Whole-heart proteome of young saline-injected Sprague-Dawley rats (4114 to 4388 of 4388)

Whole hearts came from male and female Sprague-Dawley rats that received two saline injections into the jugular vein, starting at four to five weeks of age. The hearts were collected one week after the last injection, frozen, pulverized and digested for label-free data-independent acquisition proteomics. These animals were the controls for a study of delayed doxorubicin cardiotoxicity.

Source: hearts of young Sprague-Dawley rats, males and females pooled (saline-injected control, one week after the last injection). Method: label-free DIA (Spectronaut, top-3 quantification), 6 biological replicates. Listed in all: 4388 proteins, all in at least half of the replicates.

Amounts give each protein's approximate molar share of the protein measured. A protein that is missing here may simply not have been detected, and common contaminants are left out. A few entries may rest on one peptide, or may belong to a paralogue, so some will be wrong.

rank	gene	description	abundance (ppm)
4114	Bltp3a	Bridge-like lipid transfer protein family member 3A	2.7
4115	Pawr	Pro-apoptotic WT1 regulator	2.7
4116	Dock7	Dedicator of cytokinesis 7	2.7
4117	Me2	Malic enzyme	2.7
4118	Dnmt3a	DNA (cytosine-5)-methyltransferase 3A	2.7
4119	C5h1orf50	Similar to human chromosome 1 open reading frame 50	2.7
4120	Trappc10	Trafficking protein particle complex subunit 10	2.7
4121	Ctbs	Di-N-acetylchitobiase	2.7
4122	Fah	Fumarylacetoacetase	2.7
4123	Ccdc93	Coiled-coil domain-containing protein 93	2.7
4124	Evl	Ena/VASP-like protein	2.6
4125	Galnt2	Polypeptide N-acetylgalactosaminyltransferase	2.6
4126	Dock9	Dedicator of cytokinesis 9	2.6
4127	Rarres2	Retinoic acid receptor responder protein 2	2.6
4128	Pcp4l1	Pcp4l1 protein	2.6
4129	Arfgap3	ADP-ribosylation factor GTPase-activating protein 3	2.6
4130	Pofut1	GDP-fucose protein O-fucosyltransferase 1	2.6
4131	Pcp4l1		2.6
4132	Arhgef2	Rho guanine nucleotide exchange factor 2	2.6
4133	Samhd1		2.6
4134	Slc4a1ap	Solute carrier family 4 member 1 adaptor protein	2.6
4135	Znf22	Zinc finger protein 22	2.6
4136	Mocs3	Adenylyltransferase and sulfurtransferase MOCS3	2.6
4137	Morf4l1	Mortality factor 4-like protein 1	2.6
4138	Lox	Protein-lysine 6-oxidase	2.6
4139	Ttc39b	Tetratricopeptide repeat protein 39B	2.6
4140	Psph	Phosphoserine phosphatase	2.6
4141	Washc1	WASH complex subunit 1	2.6
4142	Zw10	Centromere/kinetochore protein zw10 homolog	2.6
4143	Dok7	Docking protein 7	2.6
4144	Pld4	Phospholipase D family, member 4	2.6
4145	Tm9sf2	Transmembrane 9 superfamily member 2	2.6
4146	Mrpl20		2.6
4147	Vamp7	Vesicle-associated membrane protein 7	2.5
4148	Usp46	Ubiquitin carboxyl-terminal hydrolase 46	2.5
4149	Mlf1	Myeloid leukemia factor 1	2.5
4150	Mmp2	72 kDa type IV collagenase	2.5
4151	Ccdc90b	Coiled-coil domain-containing protein 90B, mitochondrial	2.5
4152	Arfgef2	Brefeldin A-inhibited guanine nucleotide-exchange protein 2	2.5
4153	Gfpt1	Glutamine--fructose-6-phosphate aminotransferase [isomerizing] 1	2.5
4154	Smarcd2	SWI/SNF-related matrix-associated actin-dependent regulator of chromatin subfamily D member 2	2.5
4155	Tsc1	Hamartin	2.5
4156	Ypel5	Protein yippee-like	2.5
4157	Fbxo40	F-box protein 40	2.5
4158	Commd10	COMM domain containing 10	2.5
4159	Ap3s1	Adaptor related protein complex 3 subunit sigma 1	2.5
4160	Acsl5	Long-chain-fatty-acid--CoA ligase 5	2.5
4161	Rasa3	Ras GTPase-activating protein 3	2.5
4162	Praf2	PRA1 family protein	2.5
4163	Dusp19		2.5
4164	Xrcc5	X-ray repair cross-complementing protein 5	2.4
4165	Bccip	BRCA2 and CDKN1A interacting protein	2.4
4166	Fgf12	Fibroblast growth factor 12	2.4
4167	Ltbp1	Latent transforming growth factor beta binding protein 1	2.4
4168	Trafd1	TRAF-type zinc finger domain-containing protein 1	2.4
4169	Psat1		2.4
4170	CEFIP	Cardiac-enriched FHL2-interacting protein	2.4
4171	Plcb1	1-phosphatidylinositol 4,5-bisphosphate phosphodiesterase beta-1	2.4
4172	Abra	Actin-binding Rho-activating protein	2.4
4173	Agtpbp1	Cytosolic carboxypeptidase 1	2.4
4174	Vps13d	Vacuolar protein sorting 13 homolog D	2.4
4175	Tmed5	Transmembrane emp24 domain-containing protein 5	2.4
4176	Ptprk	Receptor-type tyrosine-protein phosphatase kappa	2.4
4177	Copz2	Coatomer subunit zeta	2.4
4178	Erg	ETS transcription factor ERG	2.4
4179	Fntb	Protein farnesyltransferase subunit beta	2.4
4180	Aplp2	Amyloid beta precursor like protein 2	2.4
4181	Cox8b	Cytochrome c oxidase subunit 8B, mitochondrial	2.4
4182	Rnf207	RING finger protein 207	2.4
4183	Traf2	TNF receptor-associated factor	2.4
4184	Parp14	Poly [ADP-ribose] polymerase	2.3
4185	Nfkb2		2.3
4186	Lhpp	Phospholysine phosphohistidine inorganic pyrophosphate phosphatase	2.3
4187	Papss1	Bifunctional 3'-phosphoadenosine 5'-phosphosulfate synthase 1	2.3
4188	Prkcd	Protein kinase C delta type	2.3
4189	Dpy19l1	Protein C-mannosyl-transferase DPY19L1	2.3
4190	Ces2e	Pyrethroid hydrolase Ces2e	2.3
4191	Pde3a	cGMP-inhibited 3',5'-cyclic phosphodiesterase 3A	2.3
4192	Ybx2	Y box binding protein 2	2.3
4193	Atg7	Ubiquitin-like modifier-activating enzyme ATG7	2.3
4194	Ubr3	E3 ubiquitin-protein ligase	2.3
4195	Dctn6		2.3
4196	Ripor1	RHO family interacting cell polarization regulator 1	2.3
4197	Cstf1	Cleavage stimulation factor subunit 1	2.3
4198	Atg5	Autophagy protein 5	2.2
4199	Coq10b	Coenzyme Q-binding protein COQ10 homolog B, mitochondrial	2.2
4200	Pip5k1a	Phosphatidylinositol 4-phosphate 5-kinase type-1 alpha	2.2
4201	Tp53bp1	TP53-binding protein 1	2.2
4202	Adnp	Activity-dependent neuroprotector homeobox protein	2.2
4203	Ormdl3	ORM1-like protein 3	2.2
4204	Sec61a2	SEC61 translocon subunit alpha 2	2.2
4205	Cdc42bpa	Serine/threonine-protein kinase MRCK alpha	2.2
4206	Eepd1	Endonuclease/exonuclease/phosphatase family domain-containing protein 1	2.2
4207	Q6AY72	UPF0449 protein C19orf25 homolog	2.2
4208	Naa35	N-alpha-acetyltransferase 35, NatC auxiliary subunit	2.2
4209	Ranbp10	RAN binding protein 10	2.2
4210	Rsrc2	Arginine/serine-rich coiled-coil protein 2	2.2
4211	Tbl2		2.2
4212	Cask	Calcium/calmodulin dependent serine protein kinase	2.2
4213	Myo18b	Myosin XVIIIb	2.1
4214	Jam3	Junctional adhesion molecule C	2.1
4215	Mroh1	Maestro heat-like repeat family member 1	2.1
4216	Ubl7	Ubiquitin-like protein 7	2.1
4217	Zfand1	AN1-type zinc finger protein 1	2.1
4218	Ifit3	Interferon-induced protein with tetratricopeptide repeats 3	2.1
4219	Mprip	Myosin phosphatase Rho interacting protein	2.1
4220	Birc6	Dual E2 ubiquitin-conjugating enzyme/E3 ubiquitin-protein ligase BIRC6	2.1
4221	Plod3	Multifunctional procollagen lysine hydroxylase and glycosyltransferase LH3	2.1
4222	Eif2b2	Translation initiation factor eIF2B subunit beta	2.1
4223	Amy1a	Alpha-amylase	2
4224	Arhgap31	Rho GTPase activating protein 31	2
4225	Itfg1		2
4226	Rbm45	RNA-binding protein 45	2
4227	Sipa1l2	Signal-induced proliferation-associated 1 like 2	2
4228	Deptor	DEP domain containing MTOR-interacting protein	2
4229	Trip11	Thyroid hormone receptor interactor 11	2
4230	Ahsp	Alpha-hemoglobin-stabilizing protein	2
4231	A0A0G2K5A4		2
4232	Sec61g		2
4233	Tha1	Threonine aldolase 1	2
4234	Zranb2	Zinc finger Ran-binding domain-containing protein 2	2
4235	Dennd4c		1.9
4236	Pitpnm1	Membrane-associated phosphatidylinositol transfer protein 1	1.9
4237	Wnk1	Serine/threonine-protein kinase WNK1	1.9
4238	Rbck1	RANBP2-type and C3HC4-type zinc finger containing 1	1.9
4239	Tmem41b	Transmembrane protein 41B	1.9
4240	Aebp1	Adipocyte enhancer-binding protein 1	1.9
4241	Hspa14	Heat shock 70 kDa protein 14	1.9
4242	Steap4	STEAP4 metalloreductase	1.9
4243	Gstm6l		1.9
4244	Uros	Uroporphyrinogen III synthase	1.9
4245	Jak1	Tyrosine-protein kinase	1.9
4246	Ppp3cc	Serine/threonine-protein phosphatase	1.8
4247	Cpsf1		1.8
4248	Diap2		1.8
4249	Wtap	Pre-mRNA-splicing regulator WTAP	1.8
4250	Dis3l2	DIS3-like exonuclease 2	1.8
4251	Iqsec1	IQ motif and SEC7 domain-containing protein 1	1.8
4252	Trappc8	Trafficking protein particle complex subunit 8	1.8
4253	Tram1	Translocating chain-associated membrane protein 1	1.8
4254	Amdhd2	N-acetylglucosamine-6-phosphate deacetylase	1.8
4255	Dhfr	Dihydrofolate reductase	1.8
4256	S100a1	Protein S100-A1	1.8
4257	Letmd1	LETM1 domain containing 1	1.8
4258	Cpb2	Carboxypeptidase B2	1.8
4259	Setd1a	[histone H3]-lysine(4) N-methyltransferase	1.7
4260	Sec63		1.7
4261	Plbd2	Putative phospholipase B-like 2	1.7
4262	Stk3	Serine/threonine-protein kinase 3	1.7
4263	Loxl2	Lysyl oxidase homolog	1.7
4264	Ppp4r1	Protein phosphatase 4, regulatory subunit 1	1.7
4265	Nudt6	Nucleoside diphosphate-linked moiety X motif 6	1.7
4266	C18h5orf63	Glutaredoxin-like protein	1.7
4267	Nefh	Neurofilament heavy chain	1.7
4268	Rxra	Retinoic acid receptor RXR	1.7
4269	Ube2g2	Ubiquitin-conjugating enzyme E2G 2	1.7
4270	Ccdc91	Coiled-coil domain-containing protein 91	1.7
4271	Rgs7	Regulator of G-protein signaling 7	1.7
4272	Hexim1	Protein HEXIM1	1.6
4273	Dcaf7		1.6
4274	Gipc1	PDZ domain-containing protein GIPC1	1.6
4275	Smpd2	Sphingomyelin phosphodiesterase 2	1.6
4276	Rpl22l1		1.6
4277	Nsdhl	Sterol-4-alpha-carboxylate 3-dehydrogenase, decarboxylating	1.6
4278	Prex1	Phosphatidylinositol-3,4,5-trisphosphate-dependent Rac exchange factor 1	1.6
4279	Mical3	F-actin monooxygenase	1.6
4280	Atg13	Autophagy-related protein 13	1.6
4281	Cfap36	Cilia- and flagella-associated protein 36	1.6
4282	Rab3gap2	RAB3 GTPase activating non-catalytic protein subunit 2	1.6
4283	Slc25a19	Mitochondrial thiamine pyrophosphate carrier	1.6
4284	Kif1b	plus-end-directed kinesin ATPase	1.6
4285	Cadm3	Cell adhesion molecule 3	1.6
4286	Ppp4r2	Ppp4r2 protein	1.6
4287	Ppt2		1.6
4288	Yaf2	YY1 associated factor 2	1.6
4289	Abhd12	Lysophosphatidylserine lipase ABHD12	1.5
4290	Ndrg4	Protein NDRG4	1.5
4291	Hspa13		1.5
4292	Cgnl1	Cingulin-like 1	1.5
4293	Rtn1	Reticulon-1	1.5
4294	Zfp598	RING-type E3 ubiquitin transferase	1.5
4295	Igfbp4	Insulin-like growth factor-binding protein 4	1.5
4296	Cd151	CD151 antigen	1.5
4297	Tep1	Telomerase protein component 1	1.5
4298	Strip2	Striatin interacting protein 2	1.5
4299	Cttnbp2nl	CTTNBP2 N-terminal like	1.5
4300	Sphkap	SPHK1 interactor, AKAP domain containing	1.5
4301	P4ha1	Prolyl 4-hydroxylase subunit alpha-1	1.4
4302	Trim2	Tripartite motif-containing protein 2	1.4
4303	Fcsk	Fucose kinase	1.4
4304	Htra1	Serine protease HTRA1	1.4
4305	Rpl22l2	Ribosomal protein L22-like 2	1.4
4306	Wdr7	WD repeat-containing protein 7	1.4
4307	Dhx29	ATP-dependent RNA helicase DHX29	1.3
4308	Wdr91	WD repeat-containing protein 91	1.3
4309	Mt-co3	Cytochrome c oxidase subunit 3	1.3
4310	Tspan14	Tetraspanin	1.3
4311	Glyctk	Glycerate kinase	1.3
4312	Sdf2	Stromal cell derived factor 2	1.3
4313	Entpd2	Ectonucleoside triphosphate diphosphohydrolase 2	1.3
4314	Pde4d	Phosphodiesterase	1.3
4315	Gas6	Growth arrest-specific protein 6	1.3
4316	Pwp1	PWP1 homolog, endonuclein	1.3
4317	Fam107b	Protein FAM107B	1.2
4318	Cybb	NADPH oxidase 2	1.2
4319	Ogfr	Ogfr protein	1.2
4320	Wdr20	WD repeat-containing protein 20	1.2
4321	Prnp	Major prion protein	1.2
4322	Rb1cc1	RB1-inducible coiled-coil protein 1	1.2
4323	Parp4		1.1
4324	Xrn1	5'-3' exoribonuclease 1	1.1
4325	RGD1566007		1.1
4326	Atg9a	Autophagy-related protein 9A	1.1
4327	Proc	Vitamin K-dependent protein C	1.1
4328	Srpk2	non-specific serine/threonine protein kinase	1.1
4329	Wwc3	WWC family member 3	1.1
4330	Pnkd		1.1
4331	Ece1		1
4332	RT1-Da	Histocompatibility 2, class II antigen E alpha	1
4333	Zc2hc1a	Zinc finger C2HC domain-containing protein 1A	1
4334	Vezf1	Vascular endothelial zinc finger 1	1
4335	Cnot10	CCR4-NOT transcription complex subunit 10	1
4336	Rmnd5a		0.96
4337	Irf2bp2		0.95
4338	Ctcf	Transcriptional repressor CTCF	0.95
4339	Srsf6	Serine/arginine-rich splicing factor 6	0.94
4340	Cpeb2	Cytoplasmic polyadenylation element binding protein 2	0.92
4341	Os9	Protein OS-9	0.92
4342	Rad50	DNA repair protein RAD50	0.9
4343	Znrf2	E3 ubiquitin-protein ligase ZNRF2	0.9
4344	Dtnb	Dystrobrevin	0.9
4345	Ralgapa1	Ral GTPase activating protein catalytic subunit alpha 1	0.89
4346	Pum1	Pumilio homolog 1	0.87
4347	Dock1		0.85
4348	Cend1	Cell cycle exit and neuronal differentiation protein 1	0.83
4349	Prkca	Protein kinase C	0.82
4350	Tarbp2	RISC-loading complex subunit TARBP2	0.8
4351	Acsl4	Long-chain-fatty-acid--CoA ligase 4	0.8
4352	Lclat1	Lysocardiolipin acyltransferase 1	0.77
4353	Rab4b	Ras-related protein Rab-4B	0.77
4354	Thrsp	Thyroid hormone-inducible hepatic protein	0.73
4355	F8a1	40-kDa huntingtin-associated protein	0.72
4356	Nat10	RNA cytidine acetyltransferase	0.72
4357	Ctdp1	RNA polymerase II subunit A C-terminal domain phosphatase	0.72
4358	Srgap2	SLIT-ROBO Rho GTPase-activating protein 2	0.7
4359	Rbm26	RNA binding motif protein 26	0.69
4360	Ctps2	CTP synthase 2	0.68
4361	Slc2a3		0.68
4362	Thrsp		0.67
4363	Clcn3	H(+)/Cl(-) exchange transporter 3	0.66
4364	Efemp2	EGF containing fibulin extracellular matrix protein 2	0.66
4365	Dnajb12	DnaJ (Hsp40) homolog, subfamily B, member 12	0.66
4366	Ccdc8	Coiled-coil domain containing 8	0.65
4367	Gbp5	Gbp5 protein	0.61
4368	Tceal5	Transcription elongation factor A like 5	0.61
4369	Mepce	RNA methyltransferase	0.59
4370	Epb41l3	Erythrocyte membrane protein band 4.1-like 3	0.56
4371	Inpp5j	Phosphatidylinositol 4,5-bisphosphate 5-phosphatase A	0.54
4372	Rnf213	Ring finger protein 213	0.5
4373	Gatm	Glycine amidinotransferase, mitochondrial	0.5
4374	Clcc1	Chloride channel CLIC-like protein 1	0.47
4375	C1r		0.42
4376	Vwa9		0.42
4377	Irgm	Immunity-related GTPase M	0.41
4378	Q07443	Myosin heavy chain	0.39
4379	Hykk	Hydroxylysine kinase	0.35
4380	Tspan7		0.34
4381	Maged2	Melanoma-associated antigen D1	0.33
4382	Zyg11b	Zyg-11 family member B, cell cycle regulator	0.32
4383	Mink1	non-specific serine/threonine protein kinase	0.3
4384	Maged1	Melanoma-associated antigen D1	0.25
4385	Reg3b	Regenerating family member 3 beta	0.24
4386	Sulf2	Extracellular sulfatase	0.23
4387	Herc2	HECT-type E3 ubiquitin transferase	0.22
4388	Zfand3	AN1-type zinc finger protein 3	0.12